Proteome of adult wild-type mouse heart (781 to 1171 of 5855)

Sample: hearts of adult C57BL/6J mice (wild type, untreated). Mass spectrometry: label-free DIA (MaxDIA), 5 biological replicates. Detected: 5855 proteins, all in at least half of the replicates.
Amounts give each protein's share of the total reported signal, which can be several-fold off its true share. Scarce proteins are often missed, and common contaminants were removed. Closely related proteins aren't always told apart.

gene,accession,description,amount (ppm),seen_in
Gbp5,Q8CFB4,Guanylate-binding protein 5,77,5/5
Atic,Q9CWJ9,Bifunctional purine biosynthesis protein ATIC,77,5/5
Mlycd,Q99J39,"Malonyl-CoA decarboxylase, mitochondrial",77,5/5
Slc4a1,P04919,Band 3 anion transport protein,77,5/5
Gyg1,Q9R062,Glycogenin-1,77,5/5
Alox12,P39655,Polyunsaturated fatty acid lipoxygenase ALOX12,77,5/5
Adi1,Q99JT9,Acireductone dioxygenase,76,5/5
Pgm2,Q7TSV4,Phosphopentomutase,76,5/5
Rmdn1,Q9DCV4,Regulator of microtubule dynamics protein 1,76,5/5
Rtn2,O70622,Reticulon-2,76,5/5
Npepps,Q11011,Puromycin-sensitive aminopeptidase,76,5/5
Slc25a16,Q8C0K5,Solute carrier family 25 member 16,76,5/5
Ifit1,Q64282,Antiviral innate immune response effector IFIT1,76,5/5
Cdc42,P60766,Cell division control protein 42 homolog,76,5/5
Tagln2,Q9WVA4,Transgelin-2,76,5/5
Fis1,Q9CQ92,Mitochondrial fission 1 protein,76,5/5
Nfs1,Q9Z1J3,Cysteine desulfurase,76,5/5
Slc16a1,P53986,Monocarboxylate transporter 1,75,5/5
Pls1,Q3V0K9,Plastin-1,75,5/5
Fkbp4,P30416,Peptidyl-prolyl cis-trans isomerase FKBP4,75,5/5
Nap1l4,Q78ZA7,Nucleosome assembly protein 1-like 4,75,5/5
Rpl7,P14148,Large ribosomal subunit protein uL30,74,5/5
Sf3b1,Q99NB9,Splicing factor 3B subunit 1,74,5/5
Mylk3,Q3UIZ8,Myosin light chain kinase 3,74,5/5
Mlip,Q5FW52,Muscular LMNA-interacting protein,74,5/5
Dnaja3,Q99M87,"DnaJ homolog subfamily A member 3, mitochondrial",74,5/5
Rpl4,Q9D8E6,Large ribosomal subunit protein uL4,74,5/5
S100a10,P08207,Protein S100-A10,74,5/5
Tubb3,Q9ERD7,Tubulin beta-3 chain,73,5/5
Cyb5r3,Q9DCN2,NADH-cytochrome b5 reductase 3,73,5/5
G3bp1,P97855,Ras GTPase-activating protein-binding protein 1,73,5/5
Serping1,P97290,Plasma protease C1 inhibitor,73,5/5
Coq6,Q8R1S0,"Ubiquinone biosynthesis monooxygenase COQ6, mitochondrial",73,5/5
Pgm5,Q8BZF8,Phosphoglucomutase-like protein 5,73,5/5
Prkaca,P05132,cAMP-dependent protein kinase catalytic subunit alpha,73,5/5
Rpl13,P47963,Large ribosomal subunit protein eL13,73,5/5
Dynlrb1,P62627,Dynein light chain roadblock-type 1,73,5/5
Endog,O08600,"Endonuclease G, mitochondrial",73,5/5
Ptgr3,Q8BGC4,Prostaglandin reductase-3,73,5/5
Ctsb,P10605,Cathepsin B,72,5/5
Ak4,Q9WUR9,"Adenylate kinase 4, mitochondrial",72,5/5
Rpl12,P35979,Large ribosomal subunit protein uL11,72,5/5
Nqo2,Q9JI75,Ribosyldihydronicotinamide dehydrogenase [quinone],72,5/5
Tmbim6,Q9D2C7,Bax inhibitor 1,71,5/5
Rps28,P62858,Small ribosomal subunit protein eS28,71,5/5
Tbc1d9b,Q5SVR0,TBC1 domain family member 9B,71,5/5
Gcdh,Q60759,"Glutaryl-CoA dehydrogenase, mitochondrial",71,5/5
Fdx2,Q9CPW2,"Ferredoxin-2, mitochondrial",71,5/5
S100a6,P14069,Protein S100-A6,71,5/5
Dync1i2,O88487,Cytoplasmic dynein 1 intermediate chain 2,71,5/5
Ilk,O55222,Scaffold protein ILK,71,5/5
Rtn4ip1,Q924D0,"NAD(P)H oxidoreductase RTN4IP1, mitochondrial",70,5/5
Rabgap1,A2AWA9,Rab GTPase-activating protein 1,70,5/5
Rps23,P62267,Small ribosomal subunit protein uS12,70,5/5
Sumo2/Sumo3,P61957,Small ubiquitin-related modifier 2,70,5/5
Islr,Q6GU68,Immunoglobulin superfamily containing leucine-rich repeat protein,70,5/5
Calcoco1,Q8CGU1,Calcium-binding and coiled-coil domain-containing protein 1,70,5/5
Prxl2b,Q9DB60,Prostamide/prostaglandin F synthase,70,5/5
Rpl10a,P53026,Large ribosomal subunit protein uL1,69,5/5
Tmem14c,Q9CQN6,Transmembrane protein 14C,69,5/5
Tfam,P40630,"Transcription factor A, mitochondrial",69,5/5
Ppp6c,Q9CQR6,Serine/threonine-protein phosphatase 6 catalytic subunit,69,5/5
Acad9,Q8JZN5,"Complex I assembly factor ACAD9, mitochondrial",69,5/5
Ppp2cb,P62715,Serine/threonine-protein phosphatase 2A catalytic subunit beta isoform,69,5/5
Rplp0,P14869,Large ribosomal subunit protein uL10,68,5/5
Col15a1,O35206,Collagen alpha-1(XV) chain,68,5/5
Hmgcl,P38060,"Hydroxymethylglutaryl-CoA lyase, mitochondrial",68,5/5
Gpx4,O70325,Phospholipid hydroperoxide glutathione peroxidase GPX4,68,5/5
Sun1,Q9D666,SUN domain-containing protein 1,68,5/5
Rac1/Rac3,P63001,Ras-related C3 botulinum toxin substrate 1,68,5/5
Rpl11,Q9CXW4,Large ribosomal subunit protein uL5,68,5/5
Lap3,Q9CPY7,Cytosol aminopeptidase,68,5/5
Sh3bgr,Q9WUZ7,SH3 domain-binding glutamic acid-rich protein,68,5/5
Coq3,Q8BMS4,"Ubiquinone biosynthesis O-methyltransferase, mitochondrial",68,5/5
Ppp1cb,P62141,Serine/threonine-protein phosphatase PP1-beta catalytic subunit,68,5/5
Pdlim1,O70400,PDZ and LIM domain protein 1,68,5/5
Pef1,Q8BFY6,Peflin,67,5/5
Rps11,P62281,Small ribosomal subunit protein uS17,67,5/5
Glrx3,Q9CQM9,Glutaredoxin-3,67,5/5
Ufl1,Q8CCJ3,E3 UFM1-protein ligase 1,67,5/5
Tmem160,Q9D938,Transmembrane protein 160,67,5/5
Camk2d,Q6PHZ2,Calcium/calmodulin-dependent protein kinase type II subunit delta,67,5/5
Rack1,P68040,Small ribosomal subunit protein RACK1,67,5/5
Snx15,Q91WE1,Sorting nexin-15,67,5/5
Tns3,Q5SSZ5,Tensin-3,67,5/5
Ndufv3,Q3U422,NADH:ubiquinone oxidoreductase core subunit V3,66,5/5
Nme6,O88425,Nucleoside diphosphate kinase 6,66,5/5
Sbds,P70122,Ribosome maturation protein SBDS,66,5/5
Pdk1,Q8BFP9,"[Pyruvate dehydrogenase (acetyl-transferring)] kinase isozyme 1, mitochondrial",66,5/5
Tsc1,Q9EP53,Hamartin,66,5/5
Rpl5,P47962,Large ribosomal subunit protein uL18,65,5/5
Coq5,Q9CXI0,"2-methoxy-6-polyprenyl-1,4-benzoquinol methylase, mitochondrial",65,5/5
St13,Q99L47,Hsc70-interacting protein,65,5/5
Pcbp1,P60335,Poly(rC)-binding protein 1,65,5/5
Ppa1,Q9D819,Inorganic pyrophosphatase,65,5/5
Pc,Q05920,"Pyruvate carboxylase, mitochondrial",65,5/5
Macroh2a1,Q9QZQ8,Core histone macro-H2A.1,65,5/5
Actr1a,P61164,Alpha-centractin,65,5/5
Kyat3,Q71RI9,Kynurenine--oxoglutarate transaminase 3,65,5/5
Acad10,Q8K370,Acyl-CoA dehydrogenase family member 10,64,5/5
Ptges2,Q8BWM0,Prostaglandin E synthase 2,64,5/5
Osbpl1a,Q91XL9,Oxysterol-binding protein-related protein 1,64,5/5
Arhgef5,E9Q7D5,Rho guanine nucleotide exchange factor 5,64,5/5
Rpl13a,P19253,Large ribosomal subunit protein uL13,64,5/5
Slc2a4,P14142,"Solute carrier family 2, facilitated glucose transporter member 4",64,5/5
Fgf2,P15655,Fibroblast growth factor 2,64,5/5
Glrx5,Q80Y14,"Glutaredoxin-related protein 5, mitochondrial",64,5/5
Ube2v2,Q9D2M8,Ubiquitin-conjugating enzyme E2 variant 2,64,5/5
Anp32a,O35381,Acidic leucine-rich nuclear phosphoprotein 32 family member A,63,5/5
Cav3,P51637,Caveolin-3,63,5/5
Synpo,Q8CC35,Synaptopodin,63,5/5
Msrb2,Q78J03,"Methionine-R-sulfoxide reductase B2, mitochondrial",63,5/5
Kpnb1,P70168,Importin subunit beta-1,63,5/5
Fech,P22315,"Ferrochelatase, mitochondrial",63,5/5
Nqo1,Q64669,NAD(P)H dehydrogenase [quinone] 1,63,5/5
Hspa4,Q61316,Heat shock 70 kDa protein 4,63,5/5
Psma2,P49722,Proteasome subunit alpha type-2,63,5/5
Rps6,P62754,Small ribosomal subunit protein eS6,63,5/5
Sgca,P82350,Alpha-sarcoglycan,63,5/5
Maob,Q8BW75,Amine oxidase [flavin-containing] B,63,5/5
Cuta,Q9CQ89,Protein CutA,62,5/5
Rtn3,Q9ES97,Reticulon-3,62,5/5
Ptpn11,P35235,Tyrosine-protein phosphatase non-receptor type 11,62,5/5
Bacc1,Q9DCT6,BPTF-associated chromatin complex component 1,62,5/5
Rps15,P62843,Small ribosomal subunit protein uS19,62,5/5
Map3k19,E9Q3S4,Mitogen-activated protein kinase kinase kinase 19,62,5/5
Rpl19,P84099,Large ribosomal subunit protein eL19,62,5/5
Xirp1,O70373,Xin actin-binding repeat-containing protein 1,62,5/5
Spon1,Q8VCC9,Spondin-1,62,5/5
Dars1,Q922B2,"Aspartate--tRNA ligase, cytoplasmic",62,5/5
Hnrnph1,O35737,Heterogeneous nuclear ribonucleoprotein H,62,5/5
Cbr1,P48758,Carbonyl reductase [NADPH] 1,62,5/5
Napepld,Q8BH82,N-acyl-phosphatidylethanolamine-hydrolyzing phospholipase D,62,5/5
Cmpk1,Q9DBP5,UMP-CMP kinase,62,5/5
Smpdl3a,P70158,Cyclic GMP-AMP phosphodiesterase SMPDL3A,61,5/5
L2hgdh,Q91YP0,"L-2-hydroxyglutarate dehydrogenase, mitochondrial",61,5/5
Svil,Q8K4L3,Supervillin,61,5/5
Sms,P97355,Spermine synthase,61,5/5
Sbf1,Q6ZPE2,Myotubularin-related protein 5,61,5/5
Alpk3,Q924C5,Alpha-protein kinase 3,61,5/5
Tsn,Q62348,Translin,61,5/5
Bola3,Q8CEI1,BolA-like protein 3,61,5/5
Hnrnpu,Q8VEK3,Heterogeneous nuclear ribonucleoprotein U,61,5/5
Txnrd2,Q9JLT4,"Thioredoxin reductase 2, mitochondrial",61,5/5
Taldo1,Q93092,Transaldolase,61,5/5
Lnpep,Q8C129,Leucyl-cystinyl aminopeptidase,60,5/5
Gsn,P13020,Gelsolin,60,5/5
Atp6v0a1,Q9Z1G4,V-type proton ATPase 116 kDa subunit a 1,60,5/5
Marf1,Q8BJ34,Meiosis regulator and mRNA stability factor 1,60,5/5
Dynll2,Q9D0M5,"Dynein light chain 2, cytoplasmic",60,5/5
Adhfe1,Q8R0N6,"Hydroxyacid-oxoacid transhydrogenase, mitochondrial",60,5/5
Slc8a1,P70414,Sodium/calcium exchanger 1,60,5/5
C9,P06683,Complement component C9,60,5/5
Mfn1,Q811U4,Mitofusin-1,60,5/5
Zng1,Q8VEH6,Zinc-regulated GTPase metalloprotein activator 1,59,5/5
Stx4,P70452,Syntaxin-4,59,5/5
Exoc5,Q3TPX4,Exocyst complex component 5,59,5/5
Slmap,Q3URD3,Sarcolemmal membrane-associated protein,59,5/5
Mapk8ip3,Q9ESN9,C-Jun-amino-terminal kinase-interacting protein 3,59,5/5
Rras,P10833,Ras-related protein R-Ras,59,5/5
Cyfip1,Q7TMB8,Cytoplasmic FMR1-interacting protein 1,59,5/5
Ppp3ca,P63328,Protein phosphatase 3 catalytic subunit alpha,59,5/5
Pcmt1,P23506,Protein-L-isoaspartate(D-aspartate) O-methyltransferase,59,5/5
Paics,Q9DCL9,Bifunctional phosphoribosylaminoimidazole carboxylase/phosphoribosylaminoimidazole succinocarboxamide synthetase,59,5/5
Gars1,Q9CZD3,Glycine--tRNA ligase,58,5/5
Sec24c,A0A286YDI8,"SEC24 homolog C, COPII coat complex component",58,5/5
Rpl35a,O55142,Large ribosomal subunit protein eL33,58,5/5
Cct7,P80313,T-complex protein 1 subunit eta,58,5/5
Rps24,P62849,Small ribosomal subunit protein eS24,58,5/5
Npm1,Q61937,Nucleophosmin,58,5/5
Hnrnpul2,Q00PI9,Heterogeneous nuclear ribonucleoprotein U-like protein 2,58,5/5
Prph,P15331,Peripherin,58,5/5
Rpl26,P61255,Large ribosomal subunit protein uL24,57,5/5
Ola1,Q9CZ30,Obg-like ATPase 1,57,5/5
Nid2,O88322,Nidogen-2,57,5/5
Ppp1r9b,Q6R891,Neurabin-2,57,5/5
Rps15a,P62245,Small ribosomal subunit protein uS8,57,5/5
Sdr39u1,Q5M8N4,Epimerase family protein SDR39U1,57,5/5
Rpl7a,P12970,Large ribosomal subunit protein eL8,57,5/5
Supv3l1,Q80YD1,"ATP-dependent RNA helicase SUPV3L1, mitochondrial",57,5/5
Dglucy,Q8BH86,"D-glutamate cyclase, mitochondrial",57,5/5
Vapa,Q9WV55,Vesicle-associated membrane protein-associated protein A,57,5/5
Ccdc141,E9Q8Q6,Coiled-coil domain-containing protein 141,56,5/5
Atp5pf,P97450,"ATP synthase peripheral stalk subunit F6, mitochondrial",56,5/5
Tomm22,Q9CPQ3,Mitochondrial import receptor subunit TOM22 homolog,56,5/5
Eif2s1,Q6ZWX6,Eukaryotic translation initiation factor 2 subunit 1,56,5/5
Ckap4,Q8BMK4,Cytoskeleton-associated protein 4,56,5/5
Pmpca,Q9DC61,Mitochondrial-processing peptidase subunit alpha,56,5/5
Rab35,Q6PHN9,Ras-related protein Rab-35,56,5/5
Rnh1,Q91VI7,Ribonuclease inhibitor,56,5/5
Ehhadh,Q9DBM2,Peroxisomal bifunctional enzyme,56,5/5
Synpo2l,Q8BWB1,Synaptopodin 2-like protein,56,5/5
Nckap1,P28660,Nck-associated protein 1,56,5/5
Pdcd6,P12815,Programmed cell death protein 6,56,5/5
Ppp4r3a,Q6P2K6,Serine/threonine-protein phosphatase 4 regulatory subunit 3A,56,5/5
Lyrm4,Q8K215,LYR motif-containing protein 4,55,5/5
Atad1,Q9D5T0,Outer mitochondrial transmembrane helix translocase,55,5/5
Cct3,P80318,T-complex protein 1 subunit gamma,55,5/5
Usp9x,P70398,Ubiquitin carboxyl-terminal hydrolase 9X,55,5/5
Acad8,Q9D7B6,"Isobutyryl-CoA dehydrogenase, mitochondrial",55,5/5
Map1s,Q8C052,Microtubule-associated protein 1S,55,5/5
Rpl6,P47911,Large ribosomal subunit protein eL6,55,5/5
Dusp3,Q9D7X3,Dual specificity protein phosphatase 3,55,5/5
Tns2,Q8CGB6,Tensin-2,55,5/5
Tmem65,Q4VAE3,Transmembrane protein 65,55,5/5
Uqcc1,Q9CWU6,Ubiquinol-cytochrome c reductase complex assembly factor 1,55,5/5
Glrx,Q9QUH0,Glutaredoxin-1,55,5/5
Ywhah,P68510,14-3-3 protein eta,54,5/5
Ppp1ca,P62137,Serine/threonine-protein phosphatase PP1-alpha catalytic subunit,54,5/5
Isca2,Q9DCB8,"Iron-sulfur cluster assembly 2 homolog, mitochondrial",54,5/5
Rmnd1,Q8CI78,Required for meiotic nuclear division protein 1 homolog,54,5/5
Gng5,Q80SZ7,Guanine nucleotide-binding protein G(I)/G(S)/G(O) subunit gamma-5,54,5/5
Slc25a42,Q8R0Y8,Mitochondrial coenzyme A transporter SLC25A42,54,5/5
Tpr,F6ZDS4,Nucleoprotein TPR,54,5/5
Ighv5-16,A0A075B5R0,Immunoglobulin heavy variable 5-16,54,5/5
Clpp,O88696,"ATP-dependent Clp protease proteolytic subunit, mitochondrial",54,5/5
Serpinb6b,O08804,NK13,54,5/5
Psma7,Q9Z2U0,Proteasome subunit alpha type-7,54,5/5
Naprt,Q8CC86,Nicotinate phosphoribosyltransferase,54,5/5
Ybx2,Q9Z2C8,Y-box-binding protein 2,54,5/5
Cand2,Q6ZQ73,Cullin-associated NEDD8-dissociated protein 2,54,5/5
Tmed5,Q9CXE7,Transmembrane emp24 domain-containing protein 5,54,5/5
Ank1,Q02357,Ankyrin-1,53,5/5
Vps35,Q9EQH3,Vacuolar protein sorting-associated protein 35,53,5/5
Mecr,Q9DCS3,"Enoyl-[acyl-carrier-protein] reductase, mitochondrial",53,5/5
Aldh1a1,P24549,Aldehyde dehydrogenase 1A1,53,5/5
Acsf2,Q8VCW8,"Medium-chain acyl-CoA ligase ACSF2, mitochondrial",53,5/5
Cap1,P40124,Adenylyl cyclase-associated protein 1,53,5/5
Adgrl2,Q8JZZ7,Adhesion G protein-coupled receptor L2,53,5/5
Gnl1,P36916,Guanine nucleotide-binding protein-like 1,53,5/5
Fhl1,P97447,Four and a half LIM domains protein 1,53,5/5
Rpl9,P51410,Large ribosomal subunit protein uL6,53,5/5
Rpl24,Q8BP67,Large ribosomal subunit protein eL24,53,5/5
Isoc1,Q91V64,Isochorismatase domain-containing protein 1,53,5/5
Snap47,Q8R570,Synaptosomal-associated protein 47,53,5/5
Rpl23a,P62751,Large ribosomal subunit protein uL23,53,5/5
Hnrnpd,Q60668,Heterogeneous nuclear ribonucleoprotein D0,53,5/5
Syncrip,Q7TMK9,Heterogeneous nuclear ribonucleoprotein Q,53,5/5
Myo1c,Q9WTI7,Unconventional myosin-Ic,53,5/5
Bcam,Q9R069,Basal cell adhesion molecule,53,5/5
Maip1,Q8BHE8,"m-AAA protease-interacting protein 1, mitochondrial",53,5/5
Taco1,Q8K0Z7,Translational activator of cytochrome c oxidase 1,53,5/5
Cct8,P42932,T-complex protein 1 subunit theta,53,5/5
Tbc1d22a,Q8R5A6,TBC1 domain family member 22A,53,5/5
Phospho1,Q8R2H9,Phosphoethanolamine/phosphocholine phosphatase,53,5/5
Slc25a31,Q3V132,ADP/ATP translocase 4,52,5/5
Dctn2,Q99KJ8,Dynactin subunit 2,52,5/5
Tubb6,Q922F4,Tubulin beta-6 chain,52,5/5
Gys1,Q9Z1E4,"Glycogen [starch] synthase, muscle",52,5/5
Gfm1,Q8K0D5,"Elongation factor G, mitochondrial",52,5/5
Mettl13,Q91YR5,eEF1A lysine and N-terminal methyltransferase,52,5/5
Ighg2c,P01864,Ig gamma-2A chain C region secreted form,52,5/5
Qdpr,Q8BVI4,Dihydropteridine reductase,52,5/5
Dhdh,Q9DBB8,"Trans-1,2-dihydrobenzene-1,2-diol dehydrogenase",52,5/5
Fam210a,Q8BGY7,Protein FAM210A,52,5/5
Rsu1,Q01730,Ras suppressor protein 1,52,5/5
Bpnt1,A0A1B0GRV0,"3(2),5-bisphosphate nucleotidase 1",52,5/5
Mthfd1,Q922D8,"C-1-tetrahydrofolate synthase, cytoplasmic",51,5/5
Hgh1,Q8C3I8,Protein HGH1 homolog,51,5/5
Flna,Q8BTM8,Filamin-A,51,5/5
Pm20d2,A3KG59,Xaa-Arg dipeptidase,51,5/5
Erbin,Q80TH2,Erbin,51,5/5
G6pdx,Q00612,Glucose-6-phosphate 1-dehydrogenase X,51,5/5
Naxd,Q9CZ42,ATP-dependent (S)-NAD(P)H-hydrate dehydratase,51,5/5
Scfd1,Q8BRF7,Sec1 family domain-containing protein 1,51,5/5
Gab1,Q9QYY0,GRB2-associated-binding protein 1,51,5/5
Ncl,P09405,Nucleolin,51,5/5
Rps12,P63323,Small ribosomal subunit protein eS12,51,5/5
Gmpr,Q9DCZ1,GMP reductase 1,51,5/5
Ociad1,Q9CRD0,OCIA domain-containing protein 1,51,5/5
Fxn,O35943,"Frataxin, mitochondrial",51,5/5
Sgcd,P82347,Delta-sarcoglycan,51,5/5
Pf4,Q9Z126,Platelet factor 4,51,5/5
Rps29,P62274,Small ribosomal subunit protein uS14,51,5/5
Cstf2,Q8BIQ5,Cleavage stimulation factor subunit 2,51,5/5
Anxa7,Q07076,Annexin A7,51,5/5
Serbp1,Q9CY58,SERPINE1 mRNA-binding protein 1,51,5/5
Atp1a2,Q6PIE5,Sodium/potassium-transporting ATPase subunit alpha-2,51,5/5
Eif4a2,P10630,Eukaryotic initiation factor 4A-II,50,5/5
Stom,P54116,Stomatin,50,5/5
Rpl21,O09167,Large ribosomal subunit protein eL21,50,5/5
Rpl3l,E9PWZ3,Large ribosomal subunit protein uL3-like,50,5/5
Rab2a/Rab2b,P53994,Ras-related protein Rab-2A,50,5/5
Bckdhb,Q6P3A8,"2-oxoisovalerate dehydrogenase subunit beta, mitochondrial",50,5/5
Clasp1,A0A087WNW8,CLIP-associating protein 1,50,5/5
Nexn,Q7TPW1,Nexilin,50,5/5
Mthfd1l,Q3V3R1,"Monofunctional C1-tetrahydrofolate synthase, mitochondrial",50,5/5
Rab6a,P35279,Ras-related protein Rab-6A,50,5/5
Guf1,Q8C3X4,"Translation factor Guf1, mitochondrial",50,5/5
Rhoa,Q9QUI0,Transforming protein RhoA,49,5/5
Rpl22,P67984,Large ribosomal subunit protein eL22,49,5/5
Hnrnpa1,P49312,Heterogeneous nuclear ribonucleoprotein A1,49,5/5
Cct4,P80315,T-complex protein 1 subunit delta,49,5/5
Gpd1l,Q3ULJ0,Glycerol-3-phosphate dehydrogenase 1-like protein,49,5/5
Psmc6,P62334,26S proteasome regulatory subunit 10B,49,5/5
Nfu1,Q9QZ23,"NFU1 iron-sulfur cluster scaffold homolog, mitochondrial",49,5/5
Sesn1,P58006,Sestrin-1,49,5/5
Akap7,Q7TN79,A-kinase anchor protein 7 isoform gamma,49,5/5
Tns1,E9Q0S6,Tensin-1,49,5/5
Prkar2a,P12367,cAMP-dependent protein kinase type II-alpha regulatory subunit,49,5/5
Diaph1,O08808,Protein diaphanous homolog 1,48,5/5
Tln1,P26039,Talin-1,48,5/5
Hagh,Q99KB8,"Hydroxyacylglutathione hydrolase, mitochondrial",48,5/5
Ddx3y,Q62095,ATP-dependent RNA helicase DDX3Y,48,5/5
Timm50,Q9D880,Mitochondrial import inner membrane translocase subunit TIM50,48,5/5
Tcp11l2,Q8K1H7,T-complex protein 11-like protein 2,48,5/5
Fahd2a,Q3TC72,"Oxaloacetate tautomerase Fahd2a, mitochondrial",48,5/5
Pura,P42669,Transcriptional activator protein Pur-alpha,48,5/5
Acox1,Q9R0H0,Peroxisomal acyl-coenzyme A oxidase 1,48,5/5
Ctnna3,Q65CL1,Catenin alpha-3,48,5/5
Ppp1r12b,A6H644,Protein phosphatase 1 regulatory subunit,48,5/5
Pacsin2,Q9WVE8,Protein kinase C and casein kinase substrate in neurons protein 2,48,5/5
Klc4,Q9DBS5,Kinesin light chain 4,48,5/5
Txlnb,Q8VBT1,Beta-taxilin,48,5/5
Tpm4,Q6IRU2,Tropomyosin alpha-4 chain,48,5/5
Cmas,Q99KK2,N-acylneuraminate cytidylyltransferase,48,5/5
Abcb8,Q9CXJ4,Mitochondrial potassium channel ATP-binding subunit,48,5/5
Rnf146,Q9CZW6,E3 ubiquitin-protein ligase RNF146,47,5/5
Tomm40,Q9QYA2,Mitochondrial import receptor subunit TOM40 homolog,47,5/5
Mtap,Q9CQ65,S-methyl-5'-thioadenosine phosphorylase,47,5/5
Ppib,P24369,Peptidyl-prolyl cis-trans isomerase B,47,5/5
Rap1gds1,E9Q912,Rap1 GTPase-GDP dissociation stimulator 1,47,5/5
Ppp2r5a,Q6PD03,Serine/threonine-protein phosphatase 2A 56 kDa regulatory subunit alpha isoform,47,5/5
Cdc16,Q8R349,Cell division cycle protein 16 homolog,47,5/5
Mrps28,Q9CY16,Small ribosomal subunit protein bS1m,47,5/5
Psmd11,Q8BG32,26S proteasome non-ATPase regulatory subunit 11,47,5/5
Pfkl,P12382,"ATP-dependent 6-phosphofructokinase, liver type",47,5/5
Asrgl1,Q8C0M9,Isoaspartyl peptidase/L-asparaginase,47,5/5
Mrrf,Q9D6S7,"Ribosome-recycling factor, mitochondrial",47,5/5
Msra,Q9D6Y7,Mitochondrial peptide methionine sulfoxide reductase,47,5/5
Tkt,P40142,Transketolase,46,5/5
Lmnb1,P14733,Lamin-B1,46,5/5
Myl1,P05977,"Myosin light chain 1/3, skeletal muscle isoform",46,5/5
Psmb1,O09061,Proteasome subunit beta type-1,46,5/5
Eef1b,O70251,Elongation factor 1-beta,46,5/5
Golgb1,E9PVZ8,Golgin B1,46,5/5
Cdk13/Cdk12,Q69ZA1,Cyclin-dependent kinase 13,46,4/5
Myo1b,P46735,Unconventional myosin-Ib,46,5/5
Pex5,O09012,Peroxisomal targeting signal 1 receptor,46,5/5
Vcpip1,Q8CDG3,Deubiquitinating protein VCPIP1,46,5/5
Csnk1d,Q9DC28,Casein kinase I isoform delta,46,5/5
Pafah1b1,P63005,Platelet-activating factor acetylhydrolase IB subunit beta,46,5/5
Uchl3/Uchl4,Q9JKB1,Ubiquitin carboxyl-terminal hydrolase isozyme L3,46,5/5
Tst,P52196,Thiosulfate sulfurtransferase,46,5/5
Trim16,Q99PP9,Tripartite motif-containing protein 16,46,5/5
Cct5,P80316,T-complex protein 1 subunit epsilon,46,5/5
Nes,Q6P5H2,Nestin,46,5/5
Gbp6,A0A0G2JDV3,Guanylate-binding protein 6,45,5/5
Gtdc1,Q8BW56,tRNA-queuosine alpha-mannosyltransferase,45,5/5
Gdi1,P50396,Rab GDP dissociation inhibitor alpha,45,5/5
Ranbp2,Q9ERU9,E3 SUMO-protein ligase RanBP2,45,5/5
Flot1,O08917,Flotillin-1,45,5/5
Dip2c,B2RQ71,Dip2c protein,45,5/5
Tcp1,P11983,T-complex protein 1 subunit alpha,45,5/5
Apoc1,P34928,Apolipoprotein C-I,45,5/5
Erap1,Q9EQH2,Endoplasmic reticulum aminopeptidase 1,45,5/5
Mrpl23,O35972,Large ribosomal subunit protein uL23m,45,5/5
Psma4,Q9R1P0,Proteasome subunit alpha type-4,45,5/5
Dpep1,P31428,Dipeptidase 1,45,5/5
Dguok,Q9QX60,"Deoxyguanosine kinase, mitochondrial",45,5/5
Tln2,Q71LX4,Talin-2,44,5/5
Elob,P62869,Elongin-B,44,5/5
Arpc4,P59999,Actin-related protein 2/3 complex subunit 4,44,5/5
Etfrf1,Q91V16,Electron transfer flavoprotein regulatory factor 1,44,5/5
Actn1,Q7TPR4,Alpha-actinin-1,44,5/5
Tnxb,A0A5F8MPH8,Tenascin XB,44,5/5
Fdx1,P46656,"Adrenodoxin, mitochondrial",44,5/5
Bgn,P28653,Biglycan,44,5/5
Plcg1,Q62077,"1-phosphatidylinositol 4,5-bisphosphate phosphodiesterase gamma-1",44,5/5
Filip1,Q9CS72,Filamin-A-interacting protein 1,44,5/5
Eftud2,O08810,116 kDa U5 small nuclear ribonucleoprotein component,44,5/5
Ralgapa2,A3KGS3,Ral GTPase-activating protein subunit alpha-2,44,5/5
Psmc1,P62192,26S proteasome regulatory subunit 4,44,5/5
Pgd,Q9DCD0,"6-phosphogluconate dehydrogenase, decarboxylating",44,5/5
Rpl27a,P14115,Large ribosomal subunit protein uL15,44,5/5
Bpgm,P15327,Bisphosphoglycerate mutase,44,5/5
Psma1,Q9R1P4,Proteasome subunit alpha type-1,44,5/5
Txndc17,Q9CQM5,Thioredoxin domain-containing protein 17,43,5/5
Hspa12b,Q9CZJ2,Heat shock 70 kDa protein 12B,43,5/5
Wars1,P32921,"Tryptophan--tRNA ligase, cytoplasmic",43,5/5
Cul3,Q9JLV5,Cullin-3,43,5/5
Map4,A0A0G2JFH2,Microtubule-associated protein,43,5/5
Mylk,Q6PDN3,"Myosin light chain kinase, smooth muscle",43,5/5
Rnf31,Q924T7,E3 ubiquitin-protein ligase RNF31,43,5/5
Q8VE95,Q8VE95,UPF0598 protein C8orf82 homolog,43,5/5
Pam16,Q9CQV1,Mitochondrial import inner membrane translocase subunit TIM16,43,5/5
Psmc4,P54775,26S proteasome regulatory subunit 6B,43,5/5
U2af2,P26369,Splicing factor U2AF 65 kDa subunit,43,5/5
Dnaja2,Q9QYJ0,DnaJ homolog subfamily A member 2,43,5/5
Rab5c,P35278,Ras-related protein Rab-5C,43,5/5
Ptrh2,Q8R2Y8,"Peptidyl-tRNA hydrolase 2, mitochondrial",43,5/5